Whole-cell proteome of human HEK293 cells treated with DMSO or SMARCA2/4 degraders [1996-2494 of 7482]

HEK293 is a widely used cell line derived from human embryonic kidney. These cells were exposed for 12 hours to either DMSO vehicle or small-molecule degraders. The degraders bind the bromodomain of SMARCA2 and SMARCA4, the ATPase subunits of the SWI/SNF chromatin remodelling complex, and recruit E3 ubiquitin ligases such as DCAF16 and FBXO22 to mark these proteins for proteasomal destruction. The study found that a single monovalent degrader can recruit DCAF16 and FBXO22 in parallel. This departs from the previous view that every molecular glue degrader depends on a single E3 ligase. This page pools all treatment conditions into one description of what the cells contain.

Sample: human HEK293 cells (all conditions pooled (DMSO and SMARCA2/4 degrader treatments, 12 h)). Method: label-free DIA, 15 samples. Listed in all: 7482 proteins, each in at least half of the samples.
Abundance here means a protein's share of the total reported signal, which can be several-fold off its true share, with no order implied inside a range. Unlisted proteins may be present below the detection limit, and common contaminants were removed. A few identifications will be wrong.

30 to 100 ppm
* ABCB10
* ABHD12
* ABHD16A
* ACAD11
* ACOT1
* ACSF3
* ACSL1
* ADAM10
* AGFG1
* AIF1L
* AK1
* AKAP8
* ALDH6A1
* ALDOC
* ALG13
* ALG9
* AMPD2
* ANKFY1
* ANKLE2
* ANKRD17
* AP1S2
* AP2A2
* AP3D1
* AP3M1
* AP3S1
* APLP2
* APOL2
* APOOL
* AQR
* ARF6
* ARFGAP1
* ARHGEF1
* ARL3
* ARL8A
* ARMC1
* ARMCX3
* ARPC5
* ATAD3B
* ATP11C
* ATP6AP2
* ATP6V0A2
* ATP6V1F
* ATXN2
* AURKB
* B3GAT3
* BANF1
* BCL2L13
* BCL7A
* BRD3
* BTN2A1
* BZW2
* C11orf98
* C2orf49
* CARS1
* CASK
* CASP3
* CBFB
* CBLL1
* CCDC127
* CCN2
* CCNB1
* CCNK
* CD109
* CD81
* CD9
* CDC27
* CDC40
* CDCA8
* CDK11B
* CEMIP2
* CFL2
* CHD1
* CHD2
* CISD1
* CIZ1
* CLIC4
* CLINT1
* CLNS1A
* CLU
* CNNM3
* COA6
* COASY
* COIL
* COPS4
* COQ7
* COQ8A
* COX20
* CPSF2
* CSNK1E
* CTNNAL1
* CTNNBL1
* CTR9
* CTSC
* CUL2
* CUL3
* DBNL
* DCAF7
* DCTN1
* DCTPP1
* DDX20
* DDX49
* DDX56
* DECR1
* DHX16
* DHX57
* DIDO1
* DLG1
* DMAP1
* DNAJB12
* DNAJC1
* DOCK7
* DR1
* DRAP1
* DRG2
* DSTN
* DYNLL1
* DYNLRB1
* EARS2
* ECHDC1
* ECPAS
* EDC3
* EDIL3
* EHMT1
* EHMT2
* EIF1
* EIF2A
* EIF2AK2
* EIF3M
* ELOA
* EML4
* ENPP1
* ENSEMBL:ENSBTAP00000007350
* ENSEMBL:ENSBTAP00000014147
* ENSEMBL:ENSBTAP00000034412
* ENY2
* EPHA7
* EPS15L1
* ERAP1
* ERBIN
* ERLEC1
* ERO1B
* ESYT2
* ETFDH
* EXOC4
* EXOSC5
* EXOSC8
* EXOSC9
* FAM50A
* FAM98B
* FAR1
* FLAD1
* FLII
* FN1
* FNDC3A
* FOXRED1
* FUCA1
* FXN
* GADD45GIP1
* GALNT3
* GAPVD1
* GATAD2B
* GATB
* GCC2
* GEMIN4
* GEMIN5
* GFPT1
* GGCT
* GHDC
* GIPC1
* GLE1
* GMFB
* GMPS
* GNAI1
* GNPAT
* GOLGA3
* GOLIM4
* GOLM2
* GOLT1B
* GOPC
* GPR107
* GPRC5A
* GRHPR
* GTF3C2
* GTF3C3
* GTF3C4
* GTF3C5
* GYG1
* H1-1
* H1-3
* H2AC21
* H2AC7
* HARS2
* HAX1
* HDAC1
* HK2
* HMGA2
* HSPA14
* HSPA4L
* HSPBP1
* HTATSF1
* IBA57
* IDE
* INA
* INTS13
* IPO4
* IREB2
* IRGQ
* ISCU
* ISOC2
* ITPR3
* IWS1
* KDM2A
* KDM5C
* KIAA0319L
* KIAA1671
* KPNA4
* KRR1
* KYAT3
* LAMB1
* LAMTOR5
* LARP4
* LARP4B
* LARP7
* LARS2
* LGALS3
* LIN28B
* LLGL1
* LRWD1
* LSG1
* LSM2
* LSM6
* LSM8
* LYPLA1
* LYRM7
* MAN1A1
* MAP2K1
* MAP2K3
* MAP4K4
* MAP7
* MARCHF5
* MAT2B
* MAX
* MCAM
* MCAT
* ME1
* MEN1
* METAP1
* MFN1
* MFN2
* MGAT2
* MICB
* MIPEP
* MMTAG2
* MOB1B/MOB1A
* MOB4
* MRM3
* MRPL34
* MRPL57
* MRPS10
* MRPS24
* MTA3
* MTPN
* MXRA7
* MYG1
* MYO18A
* MYO6
* NAA50
* NADK2
* NCKAP1
* NDRG3
* NDUFA3
* NDUFA7
* NDUFB7
* NEDD4L
* NEXN
* NFS1
* NHERF2
* NIPSNAP3A
* NOB1
* NOC4L
* NOL8
* NOM1
* NOP16
* NOSIP
* NPLOC4
* NSUN4
* NTPCR
* NUFIP2
* NUP188
* NUP37
* NUP58
* OCRL
* OGT
* ORC2
* OSBP
* OSBPL9
* PACC1
* PACSIN2
* PAF1
* PAWR
* PAXBP1
* PBRM1
* PCYOX1L
* PDCD2L
* PDF
* PDLIM5
* PDS5A
* PEX3
* PFAS
* PFDN5
* PGM1
* PGM2
* PHF2
* PHF3
* PICALM
* PIGT
* PLGRKT
* PLK1
* PM20D2
* PML
* POLR1B
* POLR1C
* POLR1D
* POLR1E
* POLR1G
* POLR2A
* POLR2H
* POLRMT
* PPAN
* PPHLN1
* PPIC
* PPIE
* PPP1R10
* PPP1R18
* PPP2R2A
* PPP2R5D
* PPP5C
* PRKAG1
* PROCR
* PRPSAP2
* PRRC1
* PSAP
* PSMD4
* PSMF1
* PTGES2
* PTGFRN
* PUM1
* PUM3
* PURB
* PYGB
* PYM1
* QPCTL
* QRSL1
* RAB11FIP1
* RAB12
* RAB13
* RAB31
* RAB34
* RAB6B
* RAI14
* RALBP1
* RAP1A
* RAP2C
* RARS2
* RAVER1
* RBBP5
* RBBP6
* RBM12
* RBM12B
* RBM22
* RBM28
* RBM34
* RBX1
* RCC1L
* RDH13
* REXO2
* RFC3
* RHBDD2
* RIOX1
* RMDN1
* RNPEP
* RO60
* RPP30
* RPRD1A
* RRAGA
* RRM1
* RRS1
* RSU1
* SAR1B
* SARS1
* SCCPDH
* SCRN1
* SDF2
* SEC13
* SEC23B
* SEC23IP
* SEH1L
* SEL1L
* SELENOS
* SEPHS1
* SERINC1
* SF3B5
* SFT2D2
* SFT2D3
* SFXN2
* SH3BGRL3
* SIN3A
* SLC12A7
* SLC25A17
* SLC25A22
* SLC35F6
* SLC38A2
* SLX9
* SMAD2
* SMARCA1
* SMARCD2
* SMS
* SNX2
* SOAT1
* SPAG9
* SPECC1L
* SPINT2
* SPNS1
* SPOUT1
* SPTLC2
* STAG2
* STEAP3
* STOM
* STRN
* STX17
* STX3
* STX4
* STXBP2
* SUGP1
* SUGT1
* SUN1
* SUN2
* SUPT6H
* SURF6
* SUZ12
* SYMPK
* TBCA
* TBCD
* TCEA1
* TCF25
* TEX264
* TFB1M
* TGOLN2
* THEM6
* THOC7
* TIMM17A
* TIMM22
* TIMM29
* TIPRL
* TMEM106B
* TMEM115
* TMEM165
* TMEM19
* TMEM245
* TMEM9
* TMUB2
* TOX4
* TP53
* TPD52L2
* TPX2
* TRAM1
* TRIQK
* TTC1
* TTLL12
* TWF1
* TWSG1
* TXLNA
* TXLNG
* UBE2K
* UBE2S
* UNC45A
* URB2
* USO1
* UTP14A
* UTP3
* UTRN
* VASP
* VIRMA
* VMA12
* VMA22
* VPS4B
* VRK1
* VTI1B
* WDFY1
* WDR43
* WDR82
* WFS1
* WIZ
* WRNIP1
* YTHDF1
* ZFPL1
* ZFYVE16
* ZNF428
* ZXDB